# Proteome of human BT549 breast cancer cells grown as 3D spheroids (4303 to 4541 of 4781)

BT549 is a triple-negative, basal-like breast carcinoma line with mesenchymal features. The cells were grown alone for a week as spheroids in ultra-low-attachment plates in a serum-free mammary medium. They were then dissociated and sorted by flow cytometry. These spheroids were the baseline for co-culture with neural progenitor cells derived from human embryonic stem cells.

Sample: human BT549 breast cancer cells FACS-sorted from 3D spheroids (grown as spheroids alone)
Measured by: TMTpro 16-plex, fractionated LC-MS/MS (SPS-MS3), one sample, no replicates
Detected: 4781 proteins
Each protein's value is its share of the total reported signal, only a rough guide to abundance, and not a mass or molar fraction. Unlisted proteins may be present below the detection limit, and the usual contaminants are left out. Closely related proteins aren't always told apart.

HERC2	7 ppm
IMPACT	7 ppm
SLC4A7	6.9 ppm
INTS6	6.9 ppm
MRPL35	6.9 ppm
ZC3H7B	6.9 ppm
KHK	6.8 ppm
NSUN4	6.8 ppm
PGRMC2	6.8 ppm
RPL37A	6.8 ppm
SPAST	6.8 ppm
KIAA0513	6.8 ppm
SAP130	6.8 ppm
LCP1	6.8 ppm
GFER	6.8 ppm
NSMCE4A	6.8 ppm
TSC1	6.8 ppm
AXL	6.8 ppm
ZNF385A	6.8 ppm
MTHFSD	6.7 ppm
WRAP73	6.7 ppm
MBOAT7	6.7 ppm
HLCS	6.7 ppm
AJUBA	6.7 ppm
CRYAB	6.7 ppm
STK38L	6.7 ppm
RFC3	6.6 ppm
UBE2F	6.6 ppm
MTRF1	6.6 ppm
SQLE	6.6 ppm
HERC5	6.6 ppm
TGFB1	6.6 ppm
CMTM6	6.6 ppm
CDR2L	6.6 ppm
NBEAL2	6.6 ppm
STBD1	6.6 ppm
MED13L	6.6 ppm
DNAJB6	6.6 ppm
LRRC58	6.5 ppm
EZH2	6.5 ppm
DCAF11	6.5 ppm
TMEM192	6.5 ppm
INPP5K	6.5 ppm
UBXN4	6.5 ppm
DNAJC21	6.5 ppm
HPCAL1	6.4 ppm
SETMAR	6.4 ppm
PI4KB	6.4 ppm
DERL1	6.4 ppm
SELENOH	6.4 ppm
IFT25	6.4 ppm
ORC4	6.4 ppm
RNF113A	6.4 ppm
PHKG2	6.4 ppm
PDLIM2	6.3 ppm
CPTP	6.3 ppm
TOR1AIP1	6.3 ppm
RABL3	6.3 ppm
FBXL18	6.3 ppm
AMOTL1	6.3 ppm
CHTF18	6.3 ppm
INTS5	6.2 ppm
DCAF6	6.2 ppm
PTCD1	6.2 ppm
PDCD5	6.2 ppm
SIPA1	6.2 ppm
ARHGAP21	6.2 ppm
APBB2	6.2 ppm
SHROOM3	6.1 ppm
CSPG4	6.1 ppm
AP4M1	6.1 ppm
USP25	6.1 ppm
HABP4	6.1 ppm
TTPAL	6.1 ppm
MIER3	6.1 ppm
FBXO9	6.1 ppm
UBQLN4	6 ppm
RIOK2	6 ppm
SGTA	6 ppm
CDC42EP1	6 ppm
FBXO7	6 ppm
DVL1	6 ppm
ATG4B	6 ppm
PGRMC1	5.9 ppm
OSBPL11	5.9 ppm
LRRC20	5.9 ppm
ORC2	5.9 ppm
TXNIP	5.9 ppm
EML3	5.9 ppm
MAIP1	5.9 ppm
MDN1	5.9 ppm
C7orf25	5.8 ppm
NUDT12	5.8 ppm
RALGAPB	5.8 ppm
ATMIN	5.8 ppm
MED24	5.8 ppm
ANKRD11	5.8 ppm
MID1	5.8 ppm
AGTRAP	5.8 ppm
COL18A1	5.8 ppm
KIAA0930	5.8 ppm
VPS28	5.7 ppm
SELENOF	5.7 ppm
RRAD	5.7 ppm
VPS50	5.7 ppm
CLIC6	5.7 ppm
ATXN7L3B	5.7 ppm
CASKIN2	5.7 ppm
NDUFAF2	5.6 ppm
CRYL1	5.6 ppm
SACS	5.6 ppm
POLE4	5.6 ppm
STK32C	5.6 ppm
ACTR5	5.5 ppm
PNMT	5.5 ppm
CDC42BPG	5.5 ppm
ACOX3	5.5 ppm
HOOK2	5.5 ppm
DCAF16	5.5 ppm
STK11IP	5.5 ppm
TCF20	5.5 ppm
TSPYL1	5.5 ppm
FEM1B	5.5 ppm
HSD17B11	5.4 ppm
SH3BP2	5.4 ppm
RRP8	5.4 ppm
DDX56	5.4 ppm
TSC22D1	5.4 ppm
BBX	5.4 ppm
PTER	5.4 ppm
NOTCH2	5.4 ppm
FYTTD1	5.4 ppm
SYNJ1	5.3 ppm
RUNDC1	5.3 ppm
MRPS5	5.3 ppm
UNC13B	5.3 ppm
SPATS2	5.3 ppm
CCDC86	5.3 ppm
TTC28	5.3 ppm
NOP53	5.3 ppm
ORC3	5.2 ppm
YIPF6	5.2 ppm
PITHD1	5.2 ppm
PBXIP1	5.2 ppm
PKP2	5.2 ppm
GPCPD1	5.2 ppm
FLYWCH2	5.2 ppm
JMJD1C	5.2 ppm
DSCC1	5.2 ppm
DOCK4	5.2 ppm
KAT8	5.1 ppm
ZNF148	5.1 ppm
NTAQ1	5.1 ppm
ATR	5.1 ppm
MED27	5.1 ppm
EIF4EBP1	5.1 ppm
BICRA	5 ppm
PPIP5K1	5 ppm
ADSS1	5 ppm
HLA-DRB1	5 ppm
CARD8	5 ppm
ZFP91	5 ppm
WDR76	5 ppm
PDE6D	5 ppm
NFYA	5 ppm
NCEH1	5 ppm
PPP6R2	5 ppm
TANC1	5 ppm
TERF2	5 ppm
FKBP7	5 ppm
THTPA	5 ppm
GOSR2	4.9 ppm
KNTC1	4.9 ppm
MIS12	4.9 ppm
SPIRE1	4.9 ppm
COMMD7	4.9 ppm
MAP4K3	4.9 ppm
MINDY1	4.9 ppm
MVB12A	4.8 ppm
WDR13	4.8 ppm
UBR3	4.8 ppm
GINS1	4.8 ppm
NTAN1	4.8 ppm
EPDR1	4.8 ppm
TUBGCP4	4.8 ppm
SPIN2B	4.8 ppm
CD276	4.8 ppm
RP9	4.8 ppm
ZFP36L2	4.7 ppm
MEAK7	4.7 ppm
KSR1	4.7 ppm
RSBN1	4.7 ppm
BABAM2	4.7 ppm
MTRR	4.7 ppm
FDFT1	4.6 ppm
APOE	4.6 ppm
MEX3B	4.6 ppm
NCAPG2	4.6 ppm
RPP40	4.6 ppm
SCAMP4	4.6 ppm
CDCA2	4.6 ppm
CROT	4.6 ppm
SETX	4.6 ppm
SNX33	4.5 ppm
PAN3	4.5 ppm
HSD17B7	4.5 ppm
ATXN1	4.5 ppm
CNOT4	4.5 ppm
TBC1D8B	4.5 ppm
WWC2	4.5 ppm
CDKAL1	4.5 ppm
RAD9A	4.5 ppm
DAG1	4.4 ppm
APBB1IP	4.4 ppm
VMA22	4.4 ppm
ARHGAP32	4.4 ppm
DTWD1	4.3 ppm
XPC	4.3 ppm
RBM4B	4.3 ppm
TRAPPC10	4.3 ppm
PDCD2	4.3 ppm
MON1B	4.3 ppm
SCAMP2	4.3 ppm
MYCBP2	4.3 ppm
R3HCC1	4.2 ppm
ZMYM2	4.2 ppm
INTS12	4.2 ppm
NUDT15	4.2 ppm
ARHGAP45	4.2 ppm
CAMSAP2	4.2 ppm
KMT2D	4.2 ppm
GLE1	4.2 ppm
UTP15	4.2 ppm
SF3B5	4.1 ppm
LDLRAP1	4.1 ppm
REPS1	4.1 ppm
HAUS1	4.1 ppm
DDB2	4.1 ppm
NADK	4.1 ppm